**Rattus norvegicus G kinase-anchoring protein 1 (Gkap1)**

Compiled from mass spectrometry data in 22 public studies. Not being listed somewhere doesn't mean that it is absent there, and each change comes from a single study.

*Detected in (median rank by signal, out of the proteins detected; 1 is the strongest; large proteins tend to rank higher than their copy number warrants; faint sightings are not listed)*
* spermatids — no. 540 of 4200 (1 study)
* testis — no. 540 of 3000 (4 studies, 310 to 680)
* spermatocytes — no. 930 of 4300 (1 study)
* INS-1 cells — no. 1600 of 5000 (1 study)
* INS-1 832/13 cells — no. 1500 of 3200 (1 study)
* liver — no. 2300 of 5200 (2 studies, 160 to 4400)
* Sertoli cells — no. 2100 of 4400 (1 study)
* INS-1E cells — no. 3500 of 10000 (1 study)
* atrial cardiomyocytes — no. 2600 of 4400 (1 study)
* bone marrow mesenchymal stromal cells — no. 3400 of 7300 (1 study)
* heart — no. 3100 of 5500 (2 studies, 2900 to 3200)
* cortical neurons — no. 3100 of 4700 (1 study)
* cardiomyocytes — no. 3400 of 5500 (1 study)
* cultured neuronal cells — no. 3800 of 6300 (1 study)
* kidney — no. 3500 of 5100 (1 study)
* neurointermediate lobe of pituitary — no. 4600 of 7800 (1 study)
* primitive heart tube — no. 4400 of 7100 (1 study)
* lung — no. 4700 of 7600 (2 studies, 3000 to 6400)

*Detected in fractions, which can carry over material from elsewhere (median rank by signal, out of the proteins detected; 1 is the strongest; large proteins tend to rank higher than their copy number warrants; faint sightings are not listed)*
* spermatids, manchette — no. 440 of 1700 (1 study)
* INS-1E cells, membranes — no. 2300 of 9300 (1 study)
* INS-1E cells, nucleus — no. 2600 of 9300 (1 study)

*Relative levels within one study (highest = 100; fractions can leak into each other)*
* testis 100, liver 6, spleen 5, kidney 2
* testis 100, lung 7, skeletal muscle 7, kidney 6
* fractions of INS-1E cells: membranes 100, nucleus 86, whole 53, cytoplasm 13

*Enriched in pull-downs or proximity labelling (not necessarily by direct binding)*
* UV crosslinked vs non-crosslinked, phenylephrine-treated cells — RNA-interactome-capture pull-downs from cultured neonatal rat cardiomyocytes — 7.5-fold (n=2)

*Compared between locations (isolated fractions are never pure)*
* cytoplasm vs total lysate — Rattus norvegicus INS-1E cells — 5.1-fold lower (n=3)
* testis vs liver, both fresh frozen — Rattus norvegicus — 54-fold higher (n=4)
* testis vs kidney — Rattus norvegicus — 18-fold higher (n=4)